## Coatomer subunit alpha (MGAL_10B085042), Mytilus galloprovincialis

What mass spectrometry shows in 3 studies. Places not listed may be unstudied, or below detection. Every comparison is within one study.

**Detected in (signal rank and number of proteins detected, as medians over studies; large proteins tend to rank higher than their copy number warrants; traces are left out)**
* gill	rank 110 of 3600 (1 study)
* oocytes	rank 130 of 2700 (1 study)
* hemocytes	rank 230 of 1100 (1 study)